== Transcription factor BTF3 (BTF3L4), Macaca mulatta [G7MH02] ==

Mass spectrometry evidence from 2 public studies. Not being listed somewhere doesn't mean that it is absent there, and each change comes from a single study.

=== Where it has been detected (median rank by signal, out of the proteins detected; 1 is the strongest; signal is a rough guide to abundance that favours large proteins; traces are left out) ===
* adrenal gland | #1300 of 7100 (1 study)
* spleen | #1300 of 6400 (1 study)
* pancreas | #1200 of 5300 (1 study)
* thymus | #1400 of 6800 (1 study)
* pituitary gland | #1500 of 7200 (1 study)
* fallopian tube | #1500 of 6400 (1 study)
* ileocecum | #1600 of 5300 (1 study)
* frontal pole | #1800 of 6000 (1 study)
* supramarginal gyrus | #2000 of 6200 (1 study)
* heart | #1500 of 3300 (1 study)
* uterus | #1800 of 4800 (1 study)
* hypothalamus | #2000 of 6100 (1 study)
* liver | #1800 of 4900 (1 study)
* kidney | #2000 of 5900 (1 study)
* superior temporal gyrus | #2300 of 6000 (1 study)
* stomach | #2400 of 6600 (1 study)
* skin of back | #2300 of 5300 (1 study)
* lung | #2500 of 6200 (1 study)
* hippocampus | #2400 of 5800 (1 study)
* duodenum | #2500 of 5900 (1 study)
* aortic arch | #2700 of 4800 (1 study)
* thyroid gland | #2900 of 5000 (1 study)
* carotid artery | #2800 of 4500 (1 study)

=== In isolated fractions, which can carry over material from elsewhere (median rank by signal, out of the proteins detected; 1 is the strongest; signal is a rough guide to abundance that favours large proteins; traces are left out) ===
* prefrontal cortex, heat-stable fraction | #290 of 1200 (1 study)